**Danio rerio smarca5 SWI/SNF-related matrix-associated actin-dependent regulator of chromatin subfamily A member 5**

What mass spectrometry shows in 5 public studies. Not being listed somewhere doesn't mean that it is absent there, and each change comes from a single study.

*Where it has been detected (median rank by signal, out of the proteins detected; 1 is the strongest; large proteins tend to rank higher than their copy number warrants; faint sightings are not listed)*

larval trunk	no. 340 of 5700 (1 study)
embryo	no. 390 of 3800 (1 study)
PAC2 cells	no. 570 of 6400 (1 study)
larva	no. 370 of 1300 (1 study)
endothelial cells	no. 1000 of 2000 (1 study)

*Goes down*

day 28 (late stationary phase) vs day 4 (early exponential phase), in zebrafish PAC2 embryonic cell line cultured cells: 1.9-fold (n=3)
day 18 (early stationary phase) vs day 7 (mid-exponential phase), in zebrafish PAC2 embryonic cell line cultured cells: 1.6-fold (n=3)